# Rosette leaf metabolites of hda6 mutant Arabidopsis thaliana after 14 days of drought versus watered plants

Three-week-old plants of the axe1-5 mutant were either kept well watered or had water withheld for 14 days before rosette leaves were taken for GC-MS profiling. The mutant lacks HDA6, a histone deacetylase that the study proposes controls a drought response running through acetate synthesis and jasmonate signalling. The mutant comes from a Col-0 line carrying the DR5 auxin reporter, and extracts were made per fresh weight.

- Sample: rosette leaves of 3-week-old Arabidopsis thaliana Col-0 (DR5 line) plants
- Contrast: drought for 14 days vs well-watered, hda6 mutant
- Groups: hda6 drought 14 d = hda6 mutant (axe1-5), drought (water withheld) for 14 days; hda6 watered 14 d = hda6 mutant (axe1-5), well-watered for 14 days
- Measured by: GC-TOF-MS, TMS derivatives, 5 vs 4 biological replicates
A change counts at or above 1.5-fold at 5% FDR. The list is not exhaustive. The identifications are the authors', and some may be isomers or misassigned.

Of 82 compounds tested, 18 were higher and 15 lower in “hda6 drought 14 d” than in “hda6 watered 14 d”.

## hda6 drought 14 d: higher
- Raffinose; 11×, 5/5 agree, q=4e-06
- Galactinol; 9.3×, 5/5 agree, q=2e-05
- Fructose; 6.1×, 5/5 agree, q=2e-06
- Tryptophan; 4.2×, 5/5 agree, q=0.0003
- 2-Aminoadipic acid; 3.3×, 5/5 agree, q=0.0007
- Cystine; 2.6×, 5/5 agree, q=0.03
- Isoleucine; 2.6×, 5/5 agree, q=0.004
- alpha-Tocopherol; 2.4×, 5/5 agree, q=0.02
- Trehalose; 2.4×, 5/5 agree, q=0.0006
- Fumaric acid; 2.2×, 5/5 agree, q=0.03
- Sucrose; 2×, 5/5 agree, q=0.001
- Threonic acid-1,4-lactone; 1.8×, 5/5 agree, q=0.03
- Phenylalanine; 1.8×, 5/5 agree, q=0.0007
- myo-Inositol; 1.8×, 5/5 agree, q=0.005
- Valine; 1.7×, 5/5 agree, q=0.006
- Fructose 6-phosphate; 1.6×, 5/5 agree, q=0.002
- Xylose; 1.6×, 5/5 agree, q=0.006
- Serotonin; 1.6×, 5/5 agree, q=0.01

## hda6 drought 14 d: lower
- Galactose; 150×, 5/5 agree, q=5e-08
- Arginine; 39×, 5/5 agree, q=6e-05
- 3-Aminopiperidin-2-one; 32×, 5/5 agree, q=4e-06
- Mannose; 9.7×, 5/5 agree, q=0.04
- Asparagine; 6.4×, 5/5 agree, q=4e-05
- Ornithine; 5.3×, 5/5 agree, q=0.0004
- Ribose; 4.8×, 5/5 agree, q=4e-05
- Urea; 3.3×, 5/5 agree, q=0.03
- Serine; 2.5×, 5/5 agree, q=0.002
- Glutamine; 2.4×, 5/5 agree, q=0.002
- Glycine; 2.2×, 5/5 agree, q=0.0006
- Pyroglutamic acid; 1.8×, 5/5 agree, q=0.003
- Spermidine; 1.7×, 5/5 agree, q=0.04
- Citric acid; 1.6×, 5/5 agree, q=0.02
- Lysine; 1.6×, 5/5 agree, q=0.02

Raffinose, galactinol and trehalose rise, all sugars known to accumulate as protectants in dehydrating tissue. Nitrogen-rich amino acids and related compounds fall, including arginine, ornithine, asparagine and glutamine, together with 3-aminopiperidin-2-one, which can derive from ornithine. Galactose shows the steepest decrease.